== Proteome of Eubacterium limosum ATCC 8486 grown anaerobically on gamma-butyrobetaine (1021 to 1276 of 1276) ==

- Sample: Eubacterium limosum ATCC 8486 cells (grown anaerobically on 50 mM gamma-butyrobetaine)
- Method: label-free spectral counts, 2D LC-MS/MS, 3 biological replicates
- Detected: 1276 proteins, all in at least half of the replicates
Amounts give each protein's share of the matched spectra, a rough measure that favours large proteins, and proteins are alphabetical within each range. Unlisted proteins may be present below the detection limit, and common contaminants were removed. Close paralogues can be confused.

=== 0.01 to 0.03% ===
- Uncharacterized protein (A0A6N3AVQ2)
- Amino-acid carrier protein AlsT (alsT_4)
- Arginine repressor (argR)
- Chorismate synthase (aroC)
- Shikimate dehydrogenase (NADP(+)) (aroE)
- Arsenical pump-driving ATPase (arsA)
- Arginine transport ATP-binding protein ArtM (artM_2)
- Methyltransferase (B2M23_00050)
- DUF4367 domain-containing protein (B2M23_00460)
- Zinc D-Ala-D-Ala carboxypeptidase (B2M23_00665)
- DUF1980 domain-containing protein (B2M23_01015)
- UPF0145 protein B2M23_01160 (B2M23_01160)
- Gamma carbonic anhydrase family protein (B2M23_01165)
- Carbohydrate kinase (B2M23_01235)
- Uroporphyrinogen decarboxylase (URO-D) domain-containing protein (B2M23_01680)
- Flavodoxin (B2M23_01710)
- Transcriptional regulator (B2M23_01970)
- Phospholipase C/D domain-containing protein (B2M23_02305)
- ABC transporter (B2M23_02355)
- Transcriptional regulator (B2M23_02645)
- Flavodoxin family protein (B2M23_02895)
- Thioredoxin (B2M23_03015)
- MurR/RpiR family transcriptional regulator (B2M23_03350)
- GmrSD restriction endonucleases N-terminal domain-containing protein (B2M23_04415)
- CCA tRNA nucleotidyltransferase (B2M23_04815)
- Transcriptional regulator (B2M23_05450)
- Hydrolase of the HAD superfamily (B2M23_05560)
- Cobalamin-binding protein (B2M23_05770)
- Uma2 family endonuclease (B2M23_05945)
- Bh protein (B2M23_06005)
- Cobalamin biosynthesis protein CobT VWA domain-containing protein (B2M23_06230)
- FdhC protein (B2M23_06895)
- Glycosyltransferase 2-like domain-containing protein (B2M23_07260)
- Fibronectin type-III domain-containing protein (B2M23_08285)
- Phosphatase (B2M23_08335)
- dTDP-4-dehydrorhamnose reductase (B2M23_08355)
- CooT family nickel-binding protein (B2M23_08420)
- Lipoprotein (B2M23_08555)
- HTH-type transcriptional regulator SarZ (B2M23_08710)
- HTH marR-type domain-containing protein (B2M23_09285)
- SAM-dependent methyltransferase (B2M23_09430)
- BMC domain-containing protein (B2M23_09580)
- Listeria/Bacterioides repeat-containing protein (B2M23_09605)
- Uncharacterized protein (B2M23_09755)
- Serine/threonine protein phosphatase (B2M23_10045)
- Uncharacterized protein (B2M23_10330)
- CoA transferase (B2M23_10465)
- GTP pyrophosphokinase (B2M23_10595)
- Nitroreductase family protein (B2M23_10825)
- Uncharacterized protein (B2M23_11185)
- Siphovirus-type tail component C-terminal domain-containing protein (B2M23_11385)
- Tail spike domain-containing protein (B2M23_11390)
- Uncharacterized protein (B2M23_11400)
- Aminotransferase (B2M23_11600)
- UvrD-like helicase C-terminal domain-containing protein (B2M23_11850)
- DRTGG domain-containing protein (B2M23_11890)
- ATP:glycerol 3-phosphotransferase (B2M23_11995)
- FAD/NAD(P)-binding oxidoreductase (B2M23_12000)
- Electron transfer flavoprotein alpha/beta-subunit N-terminal domain-containing protein (B2M23_12020)
- Electron transfer flavoprotein alpha subunit apoprotein (B2M23_12025)
- D-lactate dehydrogenase (cytochrome) (B2M23_12030)
- UPF0246 protein B2M23_13140 (B2M23_13140)
- Transcriptional regulator (B2M23_13230)
- PHP domain-containing protein (B2M23_13265)
- protein-tyrosine-phosphatase (B2M23_13385)
- Transporter (B2M23_14075)
- histidine kinase (B2M23_14085)
- 23S rRNA (Uracil-5-)-methyltransferase RumA (B2M23_14860)
- site-specific DNA-methyltransferase (adenine-specific) (B2M23_14865)
- Stage 0 sporulation protein A homolog (B2M23_14990)
- N-acetyltransferase (B2M23_15105)
- DeoR family transcriptional regulator (B2M23_15110)
- Stage 0 sporulation protein A homolog (B2M23_15250)
- Uncharacterized protein (B2M23_15320)
- RNA-binding protein (B2M23_15540)
- histidine kinase (B2M23_15585)
- Stage 0 sporulation protein A homolog (B2M23_15990)
- Gram-positive cocci surface proteins LPxTG domain-containing protein (B2M23_16300)
- EBSC protein (B2M23_16615)
- CsbD family protein (B2M23_17075)
- Serine protease HtrA (B2M23_17165)
- Prolyl-tRNA editing protein proX (B2M23_17585)
- NAD glycohydrolase translocation F5/8 type C domain-containing protein (B2M23_17595)
- Uncharacterized protein (B2M23_17705)
- Uncharacterized protein (B2M23_17895)
- Reactive intermediate/imine deaminase (B2M23_18290)
- Oleate hydratase (B2M23_18480)
- Hydantoinase subunit beta (B2M23_18495)
- V-ATPase E-subunit VatE (B2M23_18735)
- Reactive intermediate/imine deaminase (B2M23_18835)
- Stage V sporulation protein E (B2M23_19285)
- SAM-dependent methyltransferase (B2M23_19530)
- YigZ family protein (B2M23_19890)
- Aldoketomutase (B2M23_20535)
- Sirohydrochlorin cobaltochelatase (cbiK)
- dCTP deaminase, dUMP-forming (dcd)
- Dipeptide transport system permease protein DppB (dppB)
- Deoxyuridine 5'-triphosphate nucleotidohydrolase (dut)
- TfoX C-terminal domain-containing protein (ELLFYP34_02465)
- Uncharacterized protein (ELLFYP34_02764)
- Iron hydrogenase 1 (ELLFYP34_02868)
- Dihydrolipoamide dehydrogenase (ELLFYP34_03154)
- Putative kinase inhibitor protein (ELLFYP34_03402)
- Probable GTP-binding protein EngB (engB)
- Type II secretion system protein F (epsF_4)
- 3-hydroxyacyl-[acyl-carrier-protein] dehydratase (fabZ)
- GTPase HflX (hflX)
- [FeFe] hydrogenase H-cluster maturation GTPase HydF (hydF)
- Translation initiation factor IF-1 (infA)
- 2-C-methyl-D-erythritol 4-phosphate cytidylyltransferase (ispD)
- 4-diphosphocytidyl-2-C-methyl-D-erythritol kinase (ispE)
- 2-C-methyl-D-erythritol 2,4-cyclodiphosphate synthase (ispF)
- lipoate--protein ligase (lplJ)
- GTP 3',8-cyclase (moaA)
- Cyclic pyranopterin monophosphate synthase (moaC)
- Methylthioribose-1-phosphate isomerase (mtnA)
- DNA mismatch repair protein MutS (mutS)
- Endonuclease MutS2 (mutS2)
- Glutamine-dependent NAD(+) synthetase (nadE)
- Transcription antitermination protein NusB (nusB)
- Tagatose-6-phosphate kinase (pfkB)
- CDP-diacylglycerol--glycerol-3-phosphate 3-phosphatidyltransferase (pgsA)
- Gamma-glutamyl phosphate reductase (proA)
- M20/M25/M40 family metallo-hydrolase (PTZ04_00160)
- Four-carbon acid sugar kinase family protein (PTZ04_01555)
- Amidohydrolase family protein (PTZ04_01675)
- TetR/AcrR family transcriptional regulator (PTZ04_02995)
- NAD(P)-dependent oxidoreductase (PTZ04_04320)
- Transcriptional regulator (PTZ04_04810)
- Ferredoxin (PTZ04_05890)
- FGGY-family carbohydrate kinase (PTZ04_06775)
- Molybdopterin molybdenumtransferase (PTZ04_07105)
- HAD hydrolase family protein (PTZ04_07990)
- Methylated-DNA--protein-cysteine methyltransferase (PTZ04_08560)
- GIY-YIG nuclease family protein (PTZ04_08985)
- ABC transporter ATP-binding protein (PTZ04_09180)
- Stage 0 sporulation protein A homolog (PTZ04_09230)
- Alpha/beta hydrolase (PTZ04_09745)
- Uroporphyrinogen decarboxylase family protein (PTZ04_09915)
- Lactose phosphotransferase system repressor (PTZ04_10135)
- Cobalamin-dependent protein (PTZ04_10900)
- HesA/MoeB/ThiF family protein (PTZ04_12085)
- DUF362 domain-containing protein (PTZ04_12295)
- PhoH-like protein (PTZ04_12730)
- Uncharacterized protein (PTZ04_13840)
- Thioesterase (PTZ04_14575)
- non-specific protein-tyrosine kinase (PTZ04_20180)
- Amino acid ABC transporter permease (PTZ04_20795)
- Amidophosphoribosyltransferase (purF_2)
- Ribosome-binding factor A (rbfA)
- Ribonuclease PH (rph)
- Rqc2 homolog RqcH (rqcH)
- ATP-binding protein (rsbT)
- Protein-export membrane protein SecF (secF)
- Protein-export membrane protein SecG (secG)
- 2-iminoacetate synthase (thiH_2)
- Trk system potassium uptake protein TrkA (trkA)
- Processive diacylglycerol beta-glucosyltransferase (ugtP_1)
- bis(5'-nucleosyl)-tetraphosphatase (symmetrical) (yqeK)

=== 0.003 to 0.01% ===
- Glucitol/sorbitol-specific phosphotransferase enzyme IIB component (A0A6N3HAC6)
- Ribulokinase (araB_2)
- Phage portal protein (B2M23_00030)
- Uncharacterized protein (B2M23_00040)
- PepSY domain-containing protein (B2M23_00430)
- Carboxylic ester hydrolase (B2M23_01430)
- Hydantoinase (B2M23_01850)
- Calcineurin-like phosphoesterase domain-containing protein (B2M23_01980)
- MerR family transcriptional regulator (B2M23_02035)
- Zinc ribbon domain-containing protein (B2M23_02245)
- ABC transporter ATP-binding protein (B2M23_02590)
- Sporulation initiation inhibitor protein Soj (B2M23_03135)
- Methylthioribose kinase MtnK1 (B2M23_03300)
- TetR family transcriptional regulator (B2M23_03705)
- HAD-IA family hydrolase (B2M23_04810)
- dTTP/UTP pyrophosphatase (B2M23_05620)
- Collagen adhesin (B2M23_06050)
- Glycosyltransferase 2-like domain-containing protein (B2M23_07305)
- Rhodanese (B2M23_07640)
- Sigma-54-dependent Fis family transcriptional regulator (B2M23_07985)
- CobW/HypB/UreG nucleotide-binding domain-containing protein (B2M23_08130)
- PNPLA domain-containing protein (B2M23_08905)
- Trifunctional nucleotide phosphoesterase protein YfkN (B2M23_09045)
- Pyridine nucleotide-disulfide oxidoreductase (B2M23_09215)
- AraC family transcriptional regulator (B2M23_09335)
- ATP-binding protein (B2M23_09615)
- Uncharacterized protein (B2M23_09860)
- Uncharacterized protein (B2M23_10165)
- Peptidase U32 collagenase domain-containing protein (B2M23_10225)
- Uncharacterized protein (B2M23_10690)
- GyaR protein (B2M23_10840)
- Phage protein (B2M23_11360)
- CopG family transcriptional regulator (B2M23_11840)
- Propanediol utilization protein (B2M23_12230)
- Ribosomal RNA small subunit methyltransferase E (B2M23_12240)
- Ferredoxin (B2M23_12480)
- HTH gntR-type domain-containing protein (B2M23_13110)
- Lipoprotein (B2M23_13745)
- DUF177 domain-containing protein (B2M23_14430)
- GntR family transcriptional regulator (B2M23_15065)
- protein adenylyltransferase (B2M23_16575)
- Uroporphyrinogen decarboxylase (B2M23_16985)
- Penicillin-binding protein (B2M23_17335)
- Cytoplasmic protein (B2M23_18200)
- NAD-dependent epimerase (B2M23_18685)
- Nucleic acid-binding protein (B2M23_19045)
- Nif11 domain-containing protein (B2M23_19605)
- Penicillin-binding protein 1A (B2M23_19900)
- HTH tetR-type domain-containing protein (B2M23_20625)
- CRISPR-associated endonuclease Cas1 (cas1)
- Diaminopimelate epimerase (dapF)
- HD domain protein (ELLFYP34_00866)
- Uncharacterized protein (ELLFYP34_00880)
- serine-type D-Ala-D-Ala carboxypeptidase (ELLFYP34_02172)
- Acetyltransferase (GNAT) family protein (ELLFYP34_03106)
- 2-hydroxy-3-oxopropionate reductase (garR_2)
- Galactitol-1-phosphate 5-dehydrogenase (gatD_1)
- ATP phosphoribosyltransferase regulatory subunit (hisZ)
- Pyridinium-3,5-bisthiocarboxylic acid mononucleotide nickel insertion protein (larC)
- Leucine dehydrogenase (ldh)
- Magnesium-transporting ATPase, P-type 1 (mgtA_1)
- nicotinate-nucleotide diphosphorylase (carboxylating) (nadC)
- Twitching mobility protein (pilT_2)
- Glycerol-3-phosphate acyltransferase (plsY)
- MFS transporter (PTZ04_02585)
- FadR/GntR family transcriptional regulator (PTZ04_02665)
- Major membrane immunogen, membrane-anchored lipoprotein (PTZ04_04120)
- Uroporphyrinogen decarboxylase family protein (PTZ04_04730)
- TlyA family RNA methyltransferase (PTZ04_05420)
- ABC transporter substrate-binding protein (PTZ04_05515)
- ABC transporter permease subunit (PTZ04_06370)
- Triose-phosphate isomerase (PTZ04_06890)
- DUF917 domain-containing protein (PTZ04_07400)
- YhgE/Pip domain-containing protein (PTZ04_08640)
- ABC transporter ATP-binding protein (PTZ04_08680)
- Class I SAM-dependent methyltransferase (PTZ04_10035)
- Histidine phosphatase family protein (PTZ04_10360)
- XdhC/CoxI family protein (PTZ04_12580)
- Carboxylic ester hydrolase (PTZ04_13015)
- Lectin like domain-containing protein (PTZ04_13110)
- Energy-coupling factor transporter ATP-binding protein EcfA2 (PTZ04_13615)
- Chorismate mutase (PTZ04_14260)
- Uroporphyrinogen decarboxylase family protein (PTZ04_15120)
- Alpha-1,4 glucan phosphorylase (PTZ04_15850)
- HAD-IA family hydrolase (PTZ04_16320)
- DNA polymerase III subunit alpha (PTZ04_20160)
- Uncharacterized protein (PTZ04_20170)
- Sodium/proline symporter (putP)
- Epoxyqueuosine reductase (queG_2)
- Large ribosomal subunit protein bL32 (rpmF)
- 16S rRNA (cytosine(967)-C(5))-methyltransferase (rsmB)
- Chromosome partition protein Smc (smc)
- DNA translocase SpoIIIE (spoIIIE)
- Class B sortase (srtB)
- Queuine tRNA-ribosyltransferase (tgt)
- Tryptophan synthase alpha chain (trpA)
- Probable cell division protein WhiA (whiA)